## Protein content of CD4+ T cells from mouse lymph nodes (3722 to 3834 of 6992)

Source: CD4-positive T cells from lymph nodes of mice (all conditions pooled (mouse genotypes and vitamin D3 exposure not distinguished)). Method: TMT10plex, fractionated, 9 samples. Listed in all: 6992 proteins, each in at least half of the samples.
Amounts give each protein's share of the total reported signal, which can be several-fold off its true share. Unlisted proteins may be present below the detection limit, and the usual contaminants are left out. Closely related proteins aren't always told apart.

rank	symbol	protein name	share (ppm)
3722	Ddb2	DNA damage-binding protein 2	50
3723	Pex1	Peroxisomal ATPase PEX1	50
3724	Nsa2	Ribosome biogenesis protein NSA2 homolog	50
3725	Rbm38/Rbm24	RNA-binding protein 38	50
3726	Atp9b	Probable phospholipid-transporting ATPase IIB	50
3727	Stag3	Cohesin subunit SA-3	50
3728	Mrpl48	Large ribosomal subunit protein mL48	50
3729	Gtf2h4	General transcription factor IIH subunit 4	50
3730	Igkc	Immunoglobulin kappa constant	50
3731	Cisd3	CDGSH iron-sulfur domain-containing protein 3, mitochondrial	50
3732	Ska1	SKA complex subunit 1	50
3733	Ckap4	Cytoskeleton-associated protein 4	50
3734	Yju2	Splicing factor YJU2	50
3735	Pms2	Mismatch repair endonuclease PMS2	50
3736	Aars2	Alanine--tRNA ligase, mitochondrial	50
3737	Ltv1	Protein LTV1 homolog	50
3738	Fam98a	Protein FAM98A	50
3739	Rabggtb	Geranylgeranyl transferase type-2 subunit beta	50
3740	Gla	Alpha-galactosidase A	50
3741	Znf148	Zinc finger protein 148	50
3742	Rheb	GTP-binding protein Rheb	50
3743	Lage3	EKC/KEOPS complex subunit Lage3	50
3744	Polr1d	DNA-directed RNA polymerases I and III subunit RPAC2	50
3745	Med8	Mediator of RNA polymerase II transcription subunit 8	50
3746	Znf830	Zinc finger protein 830	50
3747	Plod3	Multifunctional procollagen lysine hydroxylase and glycosyltransferase LH3	50
3748	Manba	Beta-mannosidase	50
3749	Fam32a	Protein FAM32A	50
3750	Slc4a2	Anion exchange protein 2	50
3751	Ap3m1	AP-3 complex subunit mu-1	50
3752	Srgn	Serglycin	50
3753	Crmp1	Dihydropyrimidinase-related protein 1	50
3754	Glrx	Glutaredoxin-1	49
3755	Rpp30	Ribonuclease P protein subunit p30	49
3756	Ate1	Arginyl-tRNA--protein transferase 1	49
3757	Plbd2	Putative phospholipase B-like 2	49
3758	Kat8	Histone acetyltransferase KAT8	49
3759	Med24	Mediator of RNA polymerase II transcription subunit 24	49
3760	Elf1	ETS-related transcription factor Elf-1	49
3761	Mettl3	N(6)-adenosine-methyltransferase catalytic subunit METTL3	49
3762	Vps39	Vam6/Vps39-like protein	49
3763	Syne1	Nesprin-1	49
3764	Gprin3	G protein-regulated inducer of neurite outgrowth 3	49
3765	Rad23a	UV excision repair protein RAD23 homolog A	49
3766	Vps35l	VPS35 endosomal protein-sorting factor-like	49
3767	Ppp1r21	Protein phosphatase 1 regulatory subunit 21	49
3768	Vps33a	Vacuolar protein sorting-associated protein 33A	49
3769	Get4	Golgi to ER traffic protein 4 homolog	49
3770	Itm2b	Integral membrane protein 2B	49
3771	Coasy	Bifunctional coenzyme A synthase	49
3772	Haus4	HAUS augmin-like complex subunit 4	49
3773	Hspa2	Heat shock-related 70 kDa protein 2	49
3774	Ptpn7	Tyrosine-protein phosphatase non-receptor type 7	49
3775	Trappc4	Trafficking protein particle complex subunit 4	49
3776	Mrm3	rRNA methyltransferase 3, mitochondrial	49
3777	Lin7c	Protein lin-7 homolog C	49
3778	Hsdl1	Inactive hydroxysteroid dehydrogenase-like protein 1	49
3779	Inpp5f	Phosphatidylinositide phosphatase SAC2	49
3780	Wbp4	WW domain-binding protein 4	49
3781	Comtd1	Catechol O-methyltransferase domain-containing protein 1	49
3782	Mrps16	Small ribosomal subunit protein bS16m	49
3783	Stambp	STAM-binding protein	49
3784	Vps50	Syndetin	48
3785	Surf2	Surfeit locus protein 2	48
3786	Kdm4b	Lysine-specific demethylase 4B	48
3787	Rnasel	2-5A-dependent ribonuclease	48
3788	Ercc3	General transcription and DNA repair factor IIH helicase/translocase subunit XPB	48
3789	Slain2	SLAIN motif-containing protein 2	48
3790	Nxn	Nucleoredoxin	48
3791	Ccnh	Cyclin-H	48
3792	Pithd1	PITH domain-containing protein 1	48
3793	Zhx2	Zinc fingers and homeoboxes protein 2	48
3794	Zbtb11	Zinc finger and BTB domain-containing protein 11	48
3795	Htra2	Serine protease HTRA2, mitochondrial	48
3796	Cirbp	Cold-inducible RNA-binding protein	48
3797	Rptor	Regulatory-associated protein of mTOR	48
3798	Paip1	Polyadenylate-binding protein-interacting protein 1	48
3799	Rpe	Ribulose-phosphate 3-epimerase	48
3800	Klc4	Kinesin light chain 4	48
3801	Ermp1	Endoplasmic reticulum metallopeptidase 1	48
3802	Ago1	Protein argonaute-1	48
3803	Pih1d1	PIH1 domain-containing protein 1	48
3804	Naa40	N-alpha-acetyltransferase 40	48
3805	Pts	6-pyruvoyl tetrahydrobiopterin synthase	48
3806	Dtd2	D-aminoacyl-tRNA deacylase 2	48
3807	Rilpl2	RILP-like protein 2	48
3808	Pask	PAS domain-containing serine/threonine-protein kinase	48
3809	Rprd1a	Regulation of nuclear pre-mRNA domain-containing protein 1A	48
3810	Nr4a3	Nuclear receptor subfamily 4 group A member 3	48
3811	Dnajc15	DnaJ homolog subfamily C member 15	48
3812	Dhx33	ATP-dependent RNA helicase DHX33	48
3813	Mcur1	Mitochondrial calcium uniporter regulator 1	48
3814	Sh3bgrl	Adapter Sh3bgrl	48
3815	Dennd4a	DENN domain containing 4A	48
3816	Grsf1	G-rich sequence factor 1	48
3817	Chchd4	Mitochondrial intermembrane space import and assembly protein 40	48
3818	Il12rb1	Interleukin-12 receptor subunit beta-1	48
3819	Vars2	Valine--tRNA ligase, mitochondrial	48
3820	Tradd	Tumor necrosis factor receptor type 1-associated DEATH domain protein	48
3821	Mrpl21	Large ribosomal subunit protein bL21m	48
3822	Tmed5	Transmembrane emp24 domain-containing protein 5	48
3823	Spast	Spastin	48
3824	Mrpl22	Large ribosomal subunit protein uL22m	48
3825	Rai1	Retinoic acid-induced protein 1	48
3826	Ndufa5	NADH dehydrogenase [ubiquinone] 1 alpha subcomplex subunit 5	47
3827	Tmem11	Transmembrane protein 11, mitochondrial	47
3828	Dhps	Deoxyhypusine synthase	47
3829	Cnot11	CCR4-NOT transcription complex subunit 11	47
3830	Itch	E3 ubiquitin-protein ligase Itchy	47
3831	Pla2g12a	Group XIIA secretory phospholipase A2	47
3832	Polr1c	DNA-directed RNA polymerases I and III subunit RPAC1	47
3833	Tecpr2	Tectonin beta-propeller repeat containing 2	47
3834	Gins1	DNA replication complex GINS protein PSF1	47